== Mus musculus Coiled-coil domain-containing protein 141 (Ccdc141) ==

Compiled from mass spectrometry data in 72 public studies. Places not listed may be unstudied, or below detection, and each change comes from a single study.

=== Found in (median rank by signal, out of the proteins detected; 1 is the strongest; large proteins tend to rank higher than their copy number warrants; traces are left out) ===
* quadriceps muscle  #150 of 4000 (1 study)
* forebrain  #540 of 7600 (1 study)
* cerebral microvessels  #370 of 2300 (1 study)
* cardiomyocytes  #410 of 1400 (2 studies, 190 to 620)
* right atrium  #1100 of 5500 (2 studies, 990 to 1200)
* heart  #960 of 3900 (21 studies, middle half 580 to 1600)
* left atrium  #1100 of 5300 (2 studies)
* right ventricle  #1100 of 4800 (4 studies, 1000 to 1600)
* left ventricle  #1200 of 4700 (4 studies, 1000 to 1600)
* brain endothelial cells  #1100 of 3100 (7 studies, 370 to 2400)
* heart infarct border zone  #1200 of 2900 (1 study)
* astrocytes  #1800 of 6200 (1 study)
* thoracic aorta  #2900 of 7900 (1 study)
* glomeruli  #3300 of 9700 (1 study)
* striatum  #3400 of 8800 (1 study)
* aorta  #2500 of 4600 (2 studies, 1900 to 3100)
* lung  #3200 of 7000 (9 studies, middle half 2000 to 3400)
* alveolar type 2 cells  #2600 of 3700 (1 study)
* thalamus  #4200 of 8800 (1 study)
* kidney  #4400 of 9400 (2 studies, 4100 to 4600)
* cerebral cortex  #4200 of 7900 (2 studies, 3600 to 4800)
* kidney tubules  #4100 of 6600 (1 study)
* prefrontal cortex  #4100 of 6200 (1 study)
* brain  #4700 of 7600 (5 studies, 3800 to 5300)
* hepatoma cells  #5500 of 8600 (1 study)
* pancreas  #5300 of 7900 (1 study)
* hippocampus  #5400 of 7800 (2 studies, 5000 to 5800)
* colon  #5800 of 8800 (1 study)
* ovary  #5500 of 7900 (1 study)

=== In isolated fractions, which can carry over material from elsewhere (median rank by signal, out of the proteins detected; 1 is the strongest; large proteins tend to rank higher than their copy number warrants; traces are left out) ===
* heart left ventricle, soluble fraction  #1100 of 3800 (1 study)
* brain microvessels, microvascular fragments  #1800 of 9100 (1 study)

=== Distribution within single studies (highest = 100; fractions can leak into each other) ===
* right atrium 100, left atrium 85, right ventricle 49, left ventricle 47
* heart 100, lung 37, brain 16, spleen 16, down to gonadal adipose tissue 10

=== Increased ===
* smooth muscle Srf knockout vs Cre-negative control, in whole aorta of Srf-floxed mice treated with tamoxifen: 1.6× (n=6)
* GLP-1RA vs vehicle, in hypothalamus of male diet-induced obese C57BL/6J mice: 1.5× (n=5)
* GLP-1RA/tesaglitazar conjugate vs vehicle, in hypothalamus of male diet-induced obese C57BL/6J mice: 1.6× (n=5)
* CAG-TFAM overexpression vs control, in skeletal muscle of C57BL/6N mice: 2.6× (n=4)

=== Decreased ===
* Zbed6 knockout vs wild type, in C2C12 mouse myoblast cells: 3.5×

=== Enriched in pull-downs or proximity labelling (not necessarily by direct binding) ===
* FLNc d18-21 pull-down vs FLNc d1-3 pull-down, in pull-downs with recombinant human FLNc domains from lysates of differentiated mouse C2 myotubes: 12× (n=5)

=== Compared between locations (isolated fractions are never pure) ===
* isolated brain endothelial cells vs full brain tissue, in Mus musculus: 630× higher (n=4)
* left atrium vs left ventricle, in heart tissue of mice: 1.8× higher (n=3)
* liver vs brain, in Mus musculus: 1.5× lower (n=2)
* lung vs liver, ZT7, in Mus musculus nuclear extract: 6.1× higher (n=3)
* lung vs liver, ZT10, in Mus musculus nuclear extract: 6.1× higher (n=3)
* right atrium vs right ventricle, in heart tissue of mice: 2× higher (n=3)

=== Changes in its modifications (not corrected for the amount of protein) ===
* S1270 phosphorylation (E9Q8Q6): HBSS starvation (1 h) vs fed DMEM, in ULK1-re-expressing cells, in ULK1/ULK2 double knockout mouse embryonic fibroblasts: 2.2× lower (n=5)